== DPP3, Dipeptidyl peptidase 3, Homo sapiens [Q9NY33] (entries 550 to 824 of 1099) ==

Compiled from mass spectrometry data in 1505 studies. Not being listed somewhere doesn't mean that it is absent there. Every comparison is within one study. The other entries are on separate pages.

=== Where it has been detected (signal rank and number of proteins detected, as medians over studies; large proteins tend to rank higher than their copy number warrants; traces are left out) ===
* MDA-MB-415 cells: rank 1100 of 4000 (1 study)
* HCC1937 cells: rank 1100 of 4100 (1 study)
* LUHMES cells: rank 1100 of 4700 (2 studies, 600 to 1700)
* left atrium: rank 1200 of 5300 (1 study)
* sonicate fluid: rank 720 of 1900 (2 studies, 320 to 1100)
* QH cells: rank 990 of 3500 (1 study)
* differentiated SH-SY5Y cells: rank 610 of 1300 (1 study)
* subcutaneous adipose tissue: rank 930 of 3100 (4 studies, 690 to 1600)
* epidermal keratinocytes: rank 850 of 2600 (2 studies, 540 to 1200)
* blood platelets: rank 850 of 2600 (4 studies, 520 to 1300)
* bladder cancer cell lines: rank 1200 of 4900 (1 study)
* soleus muscle: rank 1200 of 4700 (2 studies, 790 to 1500)
* medulla oblongata: rank 910 of 2900 (1 study)
* HFF-1 cells (Homo sapiens with Monkeypox virus): rank 930 of 3000 (1 study)
* glioblastoma stem cells: rank 990 of 3400 (1 study)
* naive T cells: rank 1200 of 5400 (1 study)
* neural stem cell spheroids: rank 870 of 2600 (1 study)
* UMRC-2 cells: rank 830 of 2400 (1 study)
* NT2 cells: rank 1300 of 6100 (2 studies, 1200 to 1400)
* fibroblasts (Homo sapiens with Human betaherpesvirus 5): rank 1400 of 6900 (1 study)
* HFF-1 cells (Homo sapiens with Human betaherpesvirus 5): rank 1200 of 5100 (1 study)
* trophoblast stem cells: rank 1200 of 5200 (2 studies, 910 to 1600)
* hepatocyte spheroids: rank 970 of 3200 (3 studies, 830 to 1100)
* glioblastoma tumor: rank 960 of 3100 (1 study)
* drain fluid: rank 660 of 1500 (1 study)
* epidermis of skin equivalent: rank 1000 of 3700 (1 study)
* HaCaT cells: rank 860 of 2500 (9 studies, middle half 650 to 1000)
* primary hepatocytes: rank 1200 of 4900 (3 studies)
* HPNE cells: rank 1200 of 4900 (1 study)
* bone marrow: rank 1100 of 3800 (2 studies, 430 to 1700)
* lung: rank 1000 of 3400 (9 studies, middle half 700 to 1300)
* RT-112 cells: rank 880 of 2600 (2 studies, 250 to 1500)
* adrenal medulla: rank 850 of 2400 (1 study)
* MNT-1 cells: rank 1300 of 5800 (2 studies, 800 to 1800)
* endothelial colony forming cells: rank 1600 of 8300 (1 study)
* oral squamous cell carcinoma: rank 1200 of 4600 (1 study)
* mural thrombus: rank 720 of 1700 (1 study)
* cardiac fibroblasts: rank 980 of 3200 (2 studies, 660 to 1300)
* brown adipocytes: rank 960 of 3100 (1 study)
* brain: rank 1200 of 5100 (3 studies, 810 to 1400)
* medulloblastoma tumor: rank 1600 of 8300 (1 study)
* pluripotent stem cells: rank 1300 of 5600 (1 study)
* vertebra: rank 1300 of 5700 (1 study)
* A375R cells: rank 1300 of 5600 (1 study)
* semen: rank 470 of 720 (1 study)
* vertebral bone marrow: rank 490 of 760 (1 study)
* differentiated neurons: rank 1000 of 3200 (1 study)
* AC16 cells (Homo sapiens with Severe acute respiratory syndrome coronavirus 2): rank 1200 of 4400 (1 study)
* HEK293T cells (Homo sapiens with Human immunodeficiency virus 2): rank 500 of 810 (1 study)
* stem cell-derived islets: rank 1200 of 4700 (1 study)
* CD8+ T cells: rank 910 of 2600 (3 studies, 640 to 920)
* HPDE cells: rank 890 of 2500 (1 study)
* BeWo b30 cells: rank 1100 of 4000 (1 study)
* hepatocytes: rank 1100 of 3500 (7 studies, 780 to 2200)
* BE(2)-C cells: rank 1300 of 5400 (2 studies, 890 to 1700)
* pancreatic ductal adenocarcinoma cells: rank 680 of 1400 (1 study)
* right atrium: rank 1300 of 5200 (2 studies)
* A549 cells (Homo sapiens with Human adenovirus C serotype 5): rank 1300 of 5600 (1 study)
* T-REx-293 cells: rank 1500 of 7100 (2 studies, 1300 to 1700)
* HEK293 cells: rank 1400 of 5900 (49 studies, middle half 1100 to 1800)
* cortical neurons: rank 840 of 2200 (1 study)
* frontal lobe: rank 980 of 3000 (1 study)
* NCI-H292 cells: rank 810 of 2000 (1 study)
* podocytes: rank 930 of 2700 (2 studies, 800 to 1100)
* pancreatic cancer cells: rank 1400 of 6300 (3 studies, 1200 to 2800)
* MUTZ-3 cells: rank 1200 of 4200 (1 study)
* prostate cancer cells: rank 1700 of 8400 (2 studies, 1500 to 1900)
* KGN cells: rank 1200 of 4100 (3 studies, 960 to 1200)
* ACHN cells: rank 1100 of 3400 (1 study)
* bone marrow leukemic blasts: rank 850 of 2200 (1 study)
* KCNR cells: rank 1700 of 8700 (1 study)
* meninges: rank 960 of 2800 (2 studies, 740 to 1200)
* astrocytes: rank 1200 of 4000 (3 studies, 990 to 1300)
* bone marrow plasma cells: rank 1300 of 4900 (2 studies, 670 to 1900)
* HK-2 cells (Homo sapiens with Severe acute respiratory syndrome coronavirus 2): rank 1200 of 4300 (1 study)
* PeTa cells: rank 1100 of 3700 (1 study)
* retina: rank 1200 of 4100 (2 studies, 950 to 1400)
* iPSC-derived cardiomyocytes: rank 1300 of 4600 (8 studies, middle half 810 to 2000)
* foreskin fibroblasts: rank 1000 of 3000 (3 studies, 720 to 1200)
* HepaRG cells: rank 870 of 2200 (3 studies, 550 to 980)
* A431/CCKBR cells: rank 1100 of 3500 (1 study)
* NCH82 cells: rank 950 of 2600 (1 study)
* gastric tumor tissue immune cells: rank 750 of 1600 (1 study)
* KURAMOCHI cells: rank 1300 of 5100 (1 study)
* MelJuSo cells: rank 1300 of 5000 (2 studies, 1300 to 1400)
* neuroblastoma cells: rank 970 of 2700 (2 studies, 880 to 1100)
* Flp-In 293 cells: rank 1600 of 7700 (1 study)
* urinary bladder: rank 1000 of 3100 (2 studies, 860 to 1200)
* BLM cells: rank 1600 of 7700 (1 study)
* tumor pericytes: rank 1400 of 5600 (1 study)
* HFE cells: rank 770 of 1700 (1 study)
* gingival crevicular fluid: rank 560 of 880 (1 study)
* kidney: rank 1100 of 3200 (7 studies, 800 to 1700)
* paraganglioma: rank 1100 of 3500 (1 study)
* alveolar type 2 epithelial cells: rank 960 of 2600 (1 study)
* femoral artery: rank 1100 of 3600 (1 study)
* epiretinal membrane: rank 640 of 1200 (1 study)
* HCT-15 cells: rank 1500 of 5900 (2 studies, 1200 to 1800)
* NIH:OVCAR-3 cells: rank 1300 of 4900 (1 study)
* gastric tumor tissue: rank 740 of 1500 (1 study)
* transplanted colon organoids: rank 1300 of 4700 (1 study)
* induced hepatocytes: rank 1500 of 5900 (1 study)
* OMM2.5 cells: rank 1100 of 3400 (1 study)
* liver sinusoidal endothelial cells: rank 1600 of 6800 (1 study)
* UM-UC-3 cells: rank 1200 of 4100 (2 studies, 1100 to 1400)
* heart left ventricle: rank 1600 of 6800 (2 studies, 1400 to 1700)
* epidermis: rank 920 of 2300 (3 studies, 540 to 1400)
* RMG-1 cells: rank 980 of 2500 (1 study)
* HEL cells: rank 1400 of 5500 (1 study)
* HT-1080 cells: rank 1300 of 4600 (4 studies, 870 to 1400)
* SK-N-SH cells (Homo sapiens with West Nile virus): rank 1100 of 3200 (1 study)
* pelvis bone marrow: rank 1500 of 5500 (1 study)
* Caki-2 cells: rank 1100 of 3300 (1 study)
* gingiva: rank 750 of 1400 (1 study)
* BT12 cells: rank 960 of 2400 (1 study)
* meningioma: rank 920 of 2100 (1 study)
* intermediate monocytes: rank 1300 of 4100 (1 study)
* SK-N-SH cells (Homo sapiens with Japanese encephalitis virus): rank 1100 of 3200 (1 study)
* A-498 cells: rank 1500 of 5300 (2 studies, 1300 to 1700)
* sperm: rank 1200 of 3300 (8 studies, middle half 850 to 1400)
* distal colon: rank 800 of 1600 (1 study)
* iPSC-derived endothelial cells: rank 1700 of 6700 (1 study)
* MIA PaCa-2 cells: rank 1400 of 5200 (12 studies, middle half 1200 to 1700)
* anterior lens capsule: rank 1500 of 5500 (1 study)
* OCI-AML3 cells: rank 1400 of 5100 (2 studies, 970 to 1900)
* NLF cells: rank 1200 of 3600 (1 study)
* HEK293 Flp-In cells: rank 1900 of 8400 (1 study)
* colon submucosa/wall: rank 1100 of 3000 (1 study)
* HEK293T cells: rank 1500 of 5500 (41 studies, middle half 1200 to 1900)
* type 1 skeletal muscle fibers: rank 880 of 1900 (1 study)
* prostate: rank 1000 of 2500 (3 studies, 860 to 1400)
* sweat: rank 620 of 920 (2 studies, 600 to 630)
* SK-N-SH cells: rank 1200 of 3300 (1 study)
* AC16 cells: rank 1600 of 6500 (2 studies, 1400 to 1900)
* telencephalic organoids: rank 1600 of 5900 (1 study)
* pheochromocytoma cells: rank 1200 of 3600 (1 study)
* LGG275 astrocytoma cells: rank 1500 of 5300 (1 study)
* white matter: rank 1100 of 3100 (4 studies, 840 to 1700)
* SEM cells: rank 1900 of 8100 (1 study)
* aortic valve: rank 1300 of 3800 (1 study)
* proximal colon: rank 810 of 1600 (1 study)
* HCC38 cells: rank 640 of 960 (1 study)
* Hs 578T cells: rank 1500 of 5600 (2 studies, 700 to 2400)
* ECRF24 cells: rank 1200 of 3300 (1 study)
* JHOC-5 cells: rank 1700 of 6900 (2 studies, 1500 to 2000)
* infected red blood cells (Plasmodium falciparum with Homo sapiens): rank 910 of 1900 (1 study)
* tumor-associated macrophages: rank 1400 of 4700 (2 studies, 440 to 2400)
* perirhinal cortex: rank 1500 of 4900 (1 study)
* cerebral cortex: rank 1500 of 5500 (5 studies, 1400 to 1800)
* 293T cells: rank 1500 of 5400 (2 studies, 1100 to 1900)
* endometrial organoids: rank 680 of 1100 (1 study)
* prostate tumor xenograft: rank 810 of 1500 (1 study)
* naive pluripotent stem cells: rank 1400 of 4300 (1 study)
* B-ALL cells: rank 900 of 1800 (1 study)
* NCI-H660 cells: rank 2100 of 9500 (1 study)
* WPMY-1 cells: rank 1200 of 3100 (1 study)
* bone marrow mesenchymal stromal cells: rank 1500 of 4800 (2 studies, 1200 to 1800)
* Expi293F cells: rank 1200 of 3400 (1 study)
* DKFZ-BT40 cells: rank 1600 of 5600 (1 study)
* CA1 region of hippocampus: rank 1600 of 5300 (1 study)
* gastric tumor stroma: rank 840 of 1500 (1 study)
* HD-MB03 cells: rank 1400 of 4300 (2 studies, 1400 to 1500)
* HMEC-1 cells: rank 1200 of 3300 (1 study)
* monocyte-derived dendritic cells: rank 990 of 2100 (1 study)
* H4 neuroglioma cells: rank 1300 of 3500 (1 study)
* oral squamous cell carcinoma tissue: rank 900 of 1700 (1 study)
* Huh7 xenograft tumor (Homo sapiens with Mus musculus): rank 1500 of 4400 (1 study)
* pelvis: rank 1600 of 5400 (1 study)
* MDA-MB-436 cells: rank 890 of 1600 (1 study)
* skeletal muscle fibers: rank 1000 of 2200 (5 studies, 600 to 1100)
* kidney organoids: rank 1400 of 3800 (2 studies, 1300 to 1400)
* NCI-H1650 cells: rank 1300 of 3300 (1 study)
* HFF cells infected with parasites (Toxoplasma gondii with Homo sapiens): rank 1400 of 4000 (1 study)
* esophageal epithelium: rank 1100 of 2500 (1 study)
* placenta: rank 890 of 1600 (3 studies, 570 to 1200)
* skin mast cells: rank 1200 of 2900 (1 study)
* hippocampal graft (Homo sapiens with Mus musculus): rank 2000 of 7600 (1 study)
* olfactory bulb: rank 1200 of 3000 (2 studies, 1000 to 1400)
* endometrial stromal cells: rank 800 of 1300 (1 study)
* myospheres: rank 1100 of 2500 (1 study)
* cytotrophoblast progenitor cells: rank 1200 of 2900 (1 study)
* Burkitt lymphoma tumor: rank 1600 of 4900 (1 study)
* pancreatic islets: rank 1600 of 4700 (3 studies, 520 to 1900)
* intrahepatic cholangiocarcinoma cell lines: rank 1200 of 2700 (1 study)
* hepatic stellate cells: rank 1800 of 6400 (1 study)
* D283 Med cells: rank 2200 of 9600 (1 study)
* 2102Ep cells: rank 1300 of 3200 (1 study)
* terminal ileum: rank 900 of 1500 (1 study)
* patient-derived glioblastoma cells: rank 1500 of 4100 (1 study)
* HEK293A cells: rank 1500 of 4400 (1 study)
* fibroblastic foci: rank 1200 of 2700 (1 study)
* entorhinal cortex: rank 1600 of 4800 (1 study)
* cardiac organoids: rank 1700 of 5200 (2 studies, 1500 to 1900)
* CaOV3 cells: rank 1700 of 5000 (1 study)
* proximal tubular epithelial cells: rank 1900 of 6400 (1 study)
* type 2 skeletal muscle fibers: rank 1000 of 1900 (1 study)
* myotubes: rank 1200 of 2500 (3 studies, 490 to 1800)
* melanoma tumor: rank 1200 of 2700 (1 study)
* AMO-1 cells: rank 1700 of 5300 (1 study)
* premotor cortex: rank 1400 of 3700 (1 study)
* OCI-AML2 cells: rank 1700 of 5200 (2 studies, 700 to 2800)
* sputum: rank 1000 of 1800 (2 studies, 660 to 1400)
* RD cells: rank 2100 of 7700 (2 studies, 1800 to 2500)
* MCF7-TR cells: rank 860 of 1300 (1 study)
* hippocampus: rank 1600 of 4200 (3 studies, 1500 to 2000)
* urine: rank 1200 of 2300 (1 study)
* alveoli: rank 910 of 1400 (1 study)
* H1944 cells: rank 1300 of 2700 (1 study)
* stratum corneum: rank 1400 of 3500 (1 study)
* thoracic aorta: rank 2000 of 6800 (1 study)
* high-grade glioma: rank 1400 of 3500 (2 studies, 1400 to 1500)
* skin tumor: rank 2000 of 6500 (1 study)
* amniotic fluid: rank 1000 of 1700 (2 studies, 890 to 1200)
* articular chondrocytes: rank 2100 of 7200 (1 study)
* ACH-3P cells: rank 1300 of 2600 (1 study)
* left ventricle myocardium: rank 1300 of 2700 (1 study)
* seminal vesicle: rank 1100 of 1800 (1 study)
* frontal cortex: rank 1600 of 3900 (4 studies, 1200 to 2000)
* dermis: rank 1300 of 2500 (2 studies, 820 to 1700)
* infrarenal aorta: rank 1200 of 2300 (1 study)
* cardiac microtissue: rank 1400 of 3300 (1 study)
* DKFZ-BT66 cells: rank 1900 of 5700 (1 study)
* substantia nigra: rank 1800 of 5000 (2 studies, 1300 to 2300)
* ReN-derived astrocytes: rank 1200 of 2300 (1 study)
* brainstem: rank 1600 of 4000 (1 study)
* adipose tissue mast cells: rank 1400 of 3000 (1 study)
* skeletal muscle: rank 1300 of 2400 (13 studies, middle half 880 to 1400)
* brainstem organoids: rank 1400 of 3000 (1 study)
* double-positive cells: rank 2000 of 5800 (1 study)
* OVSAHO cells: rank 1800 of 5000 (1 study)
* iPSC-derived astrocytes: rank 2100 of 6800 (4 studies, 860 to 4300)
* HCC827 cells: rank 1700 of 4500 (2 studies, 610 to 2900)
* BPH1 cells: rank 1000 of 1600 (1 study)
* HMC3 cells: rank 2400 of 8100 (2 studies, 1000 to 3700)
* KM12 cells: rank 1900 of 5500 (2 studies, 800 to 3100)
* H1688 cells: rank 1200 of 2200 (1 study)
* SK-HEP-1 cells: rank 1600 of 3600 (1 study)
* visceral adipose tissue: rank 1300 of 2300 (3 studies, 720 to 1400)
* mitral valve: rank 1400 of 3000 (1 study)
* LN-18 cells: rank 1300 of 2300 (1 study)
* IMR-32 cells: rank 1500 of 3200 (1 study)
* neurons: rank 2000 of 5800 (1 study)
* OMM2.3 cells: rank 1500 of 3300 (1 study)
* carotid artery: rank 1200 of 2200 (1 study)
* 786-O cells: rank 1200 of 1900 (2 studies, 1100 to 1200)
* right ventricle myocardium: rank 1400 of 2600 (1 study)
* carotid atherosclerotic plaque: rank 1800 of 4400 (1 study)
* myocardium: rank 1400 of 2800 (1 study)
* lung alveoli: rank 1100 of 1700 (1 study)
* OCI cells: rank 1400 of 2600 (1 study)
* iPSC-derived cardiac cells: rank 2300 of 6800 (1 study)
* interventricular septum: rank 2000 of 5400 (1 study)
* PC-3 and PC-3M cells: rank 1400 of 2600 (1 study)
* amygdala: rank 1100 of 1700 (1 study)
* BJ fibroblasts: rank 1400 of 2500 (1 study)
* MEG-01 cells: rank 2400 of 7300 (2 studies, 1700 to 3000)
* MDA-MB-435 cells: rank 1300 of 2000 (1 study)
* K029A cells: rank 2300 of 6600 (1 study)
* PEO1 cells: rank 2200 of 6300 (1 study)
* dorsolateral prefrontal cortex: rank 1500 of 2800 (1 study)
* teratoma: rank 1700 of 3400 (1 study)
* thyroid: rank 1300 of 1900 (3 studies, 630 to 1400)
* lymph node: rank 1300 of 2000 (1 study)
* 451Lu cells: rank 1800 of 4000 (1 study)
* iPSC-derived podocytes: rank 1700 of 3400 (1 study)
* 143B cells: rank 1900 of 4500 (1 study)
* left ventricle: rank 2100 of 5000 (5 studies, 1100 to 2700)
* SK-N-BE(2)-C cells: rank 2000 of 4700 (1 study)
* MO3.13 cells: rank 1500 of 2400 (2 studies, 1000 to 1900)
* aortic smooth muscle cells: rank 2200 of 5300 (1 study)
* SGBS preadipocytes: rank 1500 of 2600 (1 study)
* olfactory mucosa: rank 1700 of 3300 (1 study)
* craniopharyngioma: rank 2200 of 5300 (1 study)
* HSC-6 cells: rank 1700 of 3200 (1 study)
* amnion: rank 1400 of 2100 (1 study)